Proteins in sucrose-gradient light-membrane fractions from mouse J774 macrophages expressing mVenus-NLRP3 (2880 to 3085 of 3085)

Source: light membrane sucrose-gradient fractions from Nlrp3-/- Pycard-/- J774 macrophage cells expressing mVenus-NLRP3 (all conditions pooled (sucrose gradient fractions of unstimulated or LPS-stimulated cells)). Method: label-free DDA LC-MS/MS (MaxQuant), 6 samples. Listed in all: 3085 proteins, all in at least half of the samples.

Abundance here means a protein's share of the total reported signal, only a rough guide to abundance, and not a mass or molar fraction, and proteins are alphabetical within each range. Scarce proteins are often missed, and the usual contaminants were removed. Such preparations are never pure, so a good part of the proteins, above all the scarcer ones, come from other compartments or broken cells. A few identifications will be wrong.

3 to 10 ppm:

| Gene name | Protein | Annotated in |
| --- | --- | --- |
| 9930111J21Rik2 | RIKEN cDNA 9930111J21 gene 2 |  |
| Acat1 | Acetyl-CoA acetyltransferase, mitochondrial | mitochondrion |
| Agap3 | Arf-GAP with GTPase, ANK repeat and PH domain-containing protein 3 | cytoplasm |
| Arap1 | Arf-GAP with Rho-GAP domain, ANK repeat and PH domain-containing protein 1 | cytoplasm and Golgi |
| Arap3 | Arf-GAP with Rho-GAP domain, ANK repeat and PH domain-containing protein 3 | cytoplasm and cell membrane |
| Arih1 | E3 ubiquitin-protein ligase ARIH1 | cytoplasm and nucleus |
| Atp9b/Atp9a | Probable phospholipid-transporting ATPase IIB | Golgi |
| Bltp3b | Bridge-like lipid transfer protein family member 3B | cytoplasm and cytosol |
| Blvra | Biliverdin reductase A | cytoplasm and cytosol |
| Ccdc88b | Coiled-coil domain-containing protein 88B | membrane and cytoplasm |
| Ccm2 | Cerebral cavernous malformations protein 2 homolog | cytoplasm |
| Ccnb2 | G2/mitotic-specific cyclin-B2 |  |
| Cfap20 | Cilia- and flagella-associated protein 20 | nucleus and cytoplasm |
| Ciao1 | Probable cytosolic iron-sulfur protein assembly protein CIAO1 | cytoplasm |
| Clec4d | C-type lectin domain family 4 member D | cell membrane |
| Cln6 | Ceroid-lipofuscinosis, neuronal 6 |  |
| Clpb | Mitochondrial disaggregase | mitochondrion |
| Cnnm4 | Metal transporter CNNM4 | cell membrane |
| Ctbp2 | C-terminal-binding protein 2 | nucleus and synapse |
| Cyth4 | Cytohesin-4 | cell membrane |
| Dcaf13 | DDB1- and CUL4-associated factor 13 | nucleus and nucleolus |
| Ddi2 | Protein DDI1 homolog 2 | cytoplasm and cytosol |
| Ddx18 | ATP-dependent RNA helicase DDX18 | nucleus and nucleolus |
| Dpagt1 | UDP-N-acetylglucosamine--dolichyl-phosphate N-acetylglucosaminephosphotransferase | endoplasmic reticulum |
| Ecd | Protein ecdysoneless homolog | cytoplasm and nucleus |
| Entpd6 | Ectonucleoside triphosphate diphosphohydrolase 6 | Golgi and secreted |
| Exoc6b | Exocyst complex component 6B |  |
| Ferry3 | FERRY endosomal RAB5 effector complex subunit 3 | cytoplasm and early endosome |
| Fmn1 | Formin-1 | nucleus and cytoplasm |
| Gar1 | H/ACA ribonucleoprotein complex subunit 1 | nucleus and nucleolus |
| Gcfc2 | Intron Large complex component GCFC2 | nucleus and nucleoplasm |
| Gmfb | Glia maturation factor beta |  |
| Gsdmd | Gasdermin-D | cytoplasm and cytosol |
| Gsk3a | Glycogen synthase kinase-3 alpha |  |
| Gtf3c2 | General transcription factor 3C polypeptide 2 | nucleus |
| Hgh1 | Protein HGH1 homolog |  |
| Hprt1 | Hypoxanthine-guanine phosphoribosyltransferase | cytoplasm |
| Hps3 | BLOC-2 complex member HPS3 | cytoplasm and cytosol |
| Hspa4 | Heat shock 70 kDa protein 4 | cytoplasm |
| Idh2 | Isocitrate dehydrogenase [NADP], mitochondrial | mitochondrion |
| Ipo11 | Importin-11 | cytoplasm and nucleus |
| Iqgap3 | IQ motif containing GTPase activating protein 3 |  |
| Kif5b | Kinesin-1 heavy chain | cytoplasm and cytoskeleton |
| Lman2l | VIP36-like protein | endoplasmic reticulum and Golgi |
| Maea | E3 ubiquitin-protein transferase MAEA | cytoplasm and nucleus |
| Map3k9/Map3k11/Map3k10/… | Mitogen-activated protein kinase kinase kinase 9 |  |
| Map4k1 | Mitogen-activated protein kinase kinase kinase kinase 1 |  |
| Med28 | Mediator of RNA polymerase II transcription subunit 28 | nucleus and cytoplasm |
| Mon2 | Protein MON2 homolog | early endosome membrane |
| Morc2a | ATPase MORC2A | nucleus and cytoplasm |
| Morf4l2 | Mortality factor 4-like protein 2 | nucleus |
| Mrpl48 | Large ribosomal subunit protein mL48 | mitochondrion |
| Mrps16 | Small ribosomal subunit protein bS16m | mitochondrion |
| Mrps31 | Small ribosomal subunit protein mS31 | mitochondrion |
| Msto1 | Protein misato homolog 1 | mitochondrion and cytoplasm |
| Ndufb5 | NADH dehydrogenase [ubiquinone] 1 beta subcomplex subunit 5, mitochondrial | mitochondrion |
| Neu1 | Sialidase-1 | lysosome and cell membrane |
| Nherf1 | Na(+)/H(+) exchange regulatory cofactor NHE-RF1 | cytoplasm and apical cell membrane |
| Nnt | NAD(P) transhydrogenase, mitochondrial | mitochondrion |
| Nsmce2 | E3 SUMO-protein ligase NSE2 | nucleus and chromosome |
| Nub1 | NEDD8 ultimate buster 1 | nucleus |
| Oxsr1 | Serine/threonine-protein kinase OSR1 | cytoplasm |
| Pdpk1 | 3-phosphoinositide-dependent protein kinase 1 | cytoplasm and nucleus |
| Pkn2 | Serine/threonine-protein kinase N2 | cytoplasm and nucleus |
| Pmvk | Phosphomevalonate kinase | cytoplasm and cytosol |
| Pop5 | Ribonuclease P/MRP protein subunit POP5 | nucleus and nucleolus |
| Ppfibp2 | Liprin-beta-2 |  |
| Ppil1 | Peptidyl-prolyl cis-trans isomerase-like 1 | nucleus |
| Ppp4r1 | Serine/threonine-protein phosphatase 4 regulatory subunit 1 |  |
| Prkrip1 | PRKR-interacting protein 1 | nucleus and nucleolus |
| Prpf38b | Pre-mRNA-splicing factor 38B | nucleus |
| Rcor1/Rcor3 | REST corepressor 1 | nucleus |
| Rif1 | Telomere-associated protein RIF1 | nucleus and chromosome |
| Rnaseh2a | Ribonuclease H2 subunit A | nucleus |
| Rpp25l | Ribonuclease P protein subunit p25-like protein | nucleus |
| Rusc2 | AP-4 complex accessory subunit RUSC2 | cytoplasm and cytosol |
| Sap130 | Histone deacetylase complex subunit SAP130 | nucleus |
| Scamp1 | Secretory carrier-associated membrane protein 1 | Golgi and recycling endosome membrane |
| Scfd2 | Sec1 family domain-containing protein 2 |  |
| Scyl2 | SCY1-like protein 2 | cytoplasmic vesicle and clathrin-coated vesicle |
| Sipa1 | Signal-induced proliferation-associated protein 1 | nucleus and cytoplasm |
| Slc39a4 | Zinc transporter ZIP4 | cell membrane and recycling endosome membrane |
| Slk | STE20-like serine/threonine-protein kinase | cytoplasm |
| Snw1 | SNW domain-containing protein 1 | nucleus |
| Sod2 | Superoxide dismutase [Mn], mitochondrial | mitochondrion |
| Spi1 | Transcription factor PU.1 | nucleus |
| Spry2 | Protein sprouty homolog 2 | cytoplasm and cytoskeleton |
| Strn4 | Striatin-4 | cytoplasm and membrane |
| Synj1 | Synaptojanin-1 | cytoplasm and perinuclear region |
| Taldo1 | Transaldolase | nucleus and cytoplasm |
| Tbc1d10b | TBC1 domain family member 10B | cytoplasm |
| Tmem168 | Transmembrane protein 168 | nucleus |
| Tmsb4x/Tmsb10 | Thymosin beta-4 | cytoplasm and cytoskeleton |
| Tnrc6a | Trinucleotide repeat-containing gene 6A protein | cytoplasm and p-body |
| Upf3b | UPF3 regulator of nonsense transcripts homolog B (yeast) |  |
| Wdhd1 | WD repeat and HMG-box DNA-binding protein 1 | nucleus and nucleoplasm |
| Wdr53 | WD repeat-containing protein 53 |  |
| Wdr75 | WD repeat-containing protein 75 | nucleus and nucleolus |
| Wipf1 | WAS/WASL-interacting protein family member 1 | cytoplasmic vesicle and cytoplasm |
| Wrap53 | Telomerase Cajal body protein 1 | nucleus and cajal body |

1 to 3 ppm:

| Gene | Description | Annotated in |
| --- | --- | --- |
| Abraxas1 | BRCA1-A complex subunit Abraxas 1 | nucleus |
| Adam15 | Disintegrin and metalloproteinase domain-containing protein 15 | endomembrane system and cell junction |
| Aif1 | Allograft inflammatory factor 1 | cytoplasm and cytoskeleton |
| Ap3d1 | AP-3 complex subunit delta-1 | cytoplasm and Golgi |
| Arhgap45 | Rho GTPase-activating protein 45 | cytoplasm and cell projection |
| Arl8a | ADP-ribosylation factor-like protein 8A | late endosome membrane and lysosome |
| Atox1 | Copper transport protein ATOX1 |  |
| Bicd2 | Protein bicaudal D homolog 2 | Golgi and cytoplasm |
| Btaf1 | B-TFIID TATA-box binding protein associated factor 1 |  |
| Bud13 | BUD13 homolog | nucleus |
| Ccnb1 | G2/mitotic-specific cyclin-B1 | cytoplasm and nucleus |
| Cdk8 | Cyclin-dependent kinase 8 | nucleus |
| Chaf1a | Chromatin assembly factor 1 subunit A | nucleus |
| Chlsn | Cholesin | secreted |
| Cpeb2/Cpeb3 | Cytoplasmic polyadenylation element-binding protein 2 | cytoplasm |
| Creb1/Crem | Cyclic AMP-responsive element-binding protein 1 | nucleus |
| Cstb | Cystatin-B | cytoplasm |
| Ctps1/Ctps2 | CTP synthase 1 | cytoplasm and cytosol |
| Dbt | Lipoamide acyltransferase component of branched-chain alpha-keto acid dehydrogenase complex, mitochondrial | mitochondrion |
| Dpf2 | Zinc finger protein ubi-d4 | nucleus and cytoplasm |
| Dut | Deoxyuridine 5'-triphosphate nucleotidohydrolase | nucleus |
| Edil3 | EGF-like repeat and discoidin I-like domain-containing protein 3 | secreted |
| Fbxo5 | F-box only protein 5 | nucleus and cytoplasm |
| Fbxw11/Btrc | F-box/WD repeat-containing protein 11 | cytoplasm and nucleus |
| Fgr | Tyrosine-protein kinase Fgr | cell membrane and cell projection |
| Foxk2 | Forkhead box protein K2 | nucleus and cytoplasm |
| Gak | Cyclin-G-associated kinase | cytoplasm and perinuclear region |
| Gemin6 | Gem-associated protein 6 | nucleus and nucleoplasm |
| Gng12 | Guanine nucleotide-binding protein G(I)/G(S)/G(O) subunit gamma-12 | cell membrane |
| Golga3 | Golgin subfamily A member 3 | cytoplasm and Golgi |
| Golph3l | Golgi phosphoprotein 3-like | Golgi |
| Gpkow | G-patch domain and KOW motifs-containing protein | nucleus |
| Gtf2f1 | General transcription factor IIF subunit 1 | nucleus |
| Iqsec1 | IQ motif and SEC7 domain-containing protein 1 | cytoplasm and nucleus |
| Itm2c | Integral membrane protein 2C | lysosome and cell membrane |
| Kdm1a | Lysine-specific histone demethylase 1A | nucleus and chromosome |
| Llgl1 | Lethal(2) giant larvae protein homolog 1 | early endosome membrane and Golgi |
| Map4k4 | Mitogen-activated protein kinase kinase kinase kinase 4 | cytoplasm |
| Mark3/Mark1 | MAP/microtubule affinity-regulating kinase 3 | cell membrane and cell projection |
| Mccc1 | Methylcrotonoyl-CoA carboxylase subunit alpha, mitochondrial | mitochondrion |
| Mcmbp | Mini-chromosome maintenance complex-binding protein | nucleus |
| Mcph1 | Microcephalin | cytoplasm and cytoskeleton |
| Med10 | Mediator of RNA polymerase II transcription subunit 10 | nucleus |
| Med29 | Mediator of RNA polymerase II transcription subunit 29 | nucleus |
| Mfap1b/Mfap1a | Microfibrillar-associated protein 1B | nucleus |
| Mrpl2 | Large ribosomal subunit protein uL2m | mitochondrion |
| Mrps15 | Small ribosomal subunit protein uS15m | mitochondrion |
| Mrps7 | Small ribosomal subunit protein uS7m | mitochondrion |
| Ngrn | Neugrin | nucleus and secreted |
| Nprl3 | GATOR1 complex protein NPRL3 | lysosome |
| Nsun4 | 5-cytosine rRNA methyltransferase NSUN4 | mitochondrion |
| Parg | Poly(ADP-ribose) glycohydrolase | nucleus |
| Pcyt1a/Pcyt1b | Choline-phosphate cytidylyltransferase A | cytoplasm and cytosol |
| Pde4dip | Myomegalin | cytoplasm and cytoskeleton |
| Pdlim5 | PDZ and LIM domain protein 5 | postsynaptic density and presynapse |
| Phka2 | Phosphorylase b kinase regulatory subunit alpha, liver isoform | cell membrane |
| Pitrm1 | Presequence protease, mitochondrial | mitochondrion |
| Pkn1 | Serine/threonine-protein kinase N1 | cytoplasm and nucleus |
| Plaa | Phospholipase A-2-activating protein | nucleus and cytoplasm |
| Plau | Urokinase-type plasminogen activator | secreted |
| Plcg2 | 1-phosphatidylinositol 4,5-bisphosphate phosphodiesterase gamma-2 | membrane raft |
| Plekhm1 | Pleckstrin homology domain-containing family M member 1 | autolysosome membrane and endosome membrane |
| Pola2 | DNA polymerase alpha subunit B | nucleus |
| Pold1 | DNA polymerase delta catalytic subunit | nucleus |
| Polr1d | DNA-directed RNA polymerases I and III subunit RPAC2 | nucleus and nucleolus |
| Ppt2 | Lysosomal thioesterase PPT2 | lysosome |
| Pram1 | PML-RARA-regulated adapter molecule 1 |  |
| Prcc | Papillary Renal Cell carcinoma (Translocation-associated) |  |
| Psmb9 | Proteasome subunit beta type-9 | cytoplasm and nucleus |
| Psme4 | Proteasome activator complex subunit 4 | cytoplasm and cytosol |
| Rab12 | Ras-related protein Rab-12 | recycling endosome membrane and lysosome |
| Rab33b | Ras-related protein Rab-33B | Golgi and preautophagosomal structure membrane |
| Racgap1 | Rac GTPase-activating protein 1 | nucleus and cytoplasm |
| Rapgef5 | Rap guanine nucleotide exchange factor 5 | nucleus |
| Rbm19 | Probable RNA-binding protein 19 | nucleus and nucleolus |
| Rnf10 | E3 ubiquitin-protein ligase RNF10 | cytoplasm and nucleus |
| Rsrc1 | Serine/Arginine-related protein 53 | nucleus and cytoplasm |
| Rufy1 | RUN and FYVE domain-containing protein 1 | early endosome membrane |
| Slc12a9 | Solute carrier family 12 member 9 | cell membrane and lysosome |
| Smarcal1 | SWI/SNF-related matrix-associated actin-dependent regulator of chromatin subfamily A-like protein 1 | nucleus |
| Snf8 | Vacuolar-sorting protein SNF8 | cytoplasm and endosome membrane |
| Ssx2ip | Afadin- and alpha-actinin-binding protein | cell junction and adherens junction |
| St14 | Suppressor of tumorigenicity 14 protein homolog | membrane |
| Stx8 | Syntaxin-8 | membrane |
| Syk | Tyrosine-protein kinase SYK | cell membrane and cytoplasm |
| Tbl1x | F-box-like/WD repeat-containing protein TBL1X | nucleus |
| Tdrd3 | Tudor domain-containing protein 3 | cytoplasm and nucleus |
| Telo2 | Telomere length regulation protein TEL2 homolog | cytoplasm and membrane |
| Tent4b | Terminal nucleotidyltransferase 4B | nucleus and nucleolus |
| Tgfbrap1 | Transforming growth factor-beta receptor-associated protein 1 | cytoplasm and early endosome |
| Thoc7 | THO complex subunit 7 homolog | cytoplasm and nucleus |
| Timm8a1 | Mitochondrial import inner membrane translocase subunit Tim8 A | mitochondrion |
| Tmem87b | Transmembrane protein 87B | Golgi |
| Tp53bp1 | TP53-binding protein 1 | nucleus and chromosome |
| Trappc2l | Trafficking protein particle complex subunit 2-like protein | cytoplasm and perinuclear region |
| Trim33 | E3 ubiquitin-protein ligase TRIM33 | nucleus |
| Trmt6 | tRNA (adenine(58)-N(1))-methyltransferase non-catalytic subunit TRM6 | nucleus |
| Tssc4 | U5 small nuclear ribonucleoprotein TSSC4 | nucleus and cytoplasm |
| Ube3c | Ubiquitin-protein ligase E3C |  |
| Ubr2 | E3 ubiquitin-protein ligase UBR2 | nucleus and chromosome |
| Ufd1 | Ubiquitin recognition factor in ER-associated degradation protein 1 | nucleus and cytoplasm |
| Znhit6 | Box C/D snoRNA protein 1 |  |
| Zzef1 | Zinc finger ZZ-type and EF-hand domain-containing protein 1 |  |

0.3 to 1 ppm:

| Gene name | Protein name | Annotated in |
| --- | --- | --- |
| Mcm8 | DNA helicase MCM8 | nucleus and chromosome |
| Med6 | Mediator of RNA polymerase II transcription subunit 6 | nucleus |
| Shprh | E3 ubiquitin-protein ligase SHPRH |  |